**Zymomonas mobilis Uncharacterized protein (ZMO2014)**

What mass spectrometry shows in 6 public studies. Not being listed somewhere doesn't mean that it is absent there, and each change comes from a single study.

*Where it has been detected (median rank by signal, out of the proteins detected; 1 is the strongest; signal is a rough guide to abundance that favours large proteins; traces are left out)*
- cultured cells	no. 880 of 1600 (5 studies, 710 to 1100)

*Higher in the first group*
- sucrose-adapted growth vs glucose growth [extracellular fraction (culture supernatant) of Zymomonas mobilis ZM4 expressing Caulobacter crescentus glycosyl hydrolase GH3]: 1.7x (n=3)
- 50% hydrolysate vs minimal medium [Zymomonas mobilis ZM4 cultures grown anaerobically]: 1.6x (n=3)
- 100% hydrolysate vs minimal medium [Zymomonas mobilis ZM4 cultures grown anaerobically]: 1.8x (n=3)

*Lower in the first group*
- cellobiose-adapted growth vs glucose growth [cell pellets of Zymomonas mobilis ZM4 expressing Caulobacter crescentus glycosyl hydrolase GH3]: 2.9x (n=3)
- aerobic vs anaerobic growth, rich medium, stationary phase [Zymomonas mobilis ZM4 cells grown in rich medium with glucose]: 2x (n=3)
- minimal vs rich medium, anaerobic, stationary phase [Zymomonas mobilis ZM4 cells grown in minimal medium with glucose vs Zymomonas mobilis ZM4 cells grown in rich medium with glucose]: 1.9x (n=3)
- ammonium-limited shift to N2 fixation (2 h) vs ammonium-replete control at 2 h [anaerobic minimal-medium cultures of Zymomonas mobilis ZM4 grown on glucose]: 1.7x (n=2)
- 6 h vs first sample during ammonium-limited shift to N2 fixation [anaerobic minimal-medium cultures of Zymomonas mobilis ZM4 grown on glucose]: 1.7x (n=3)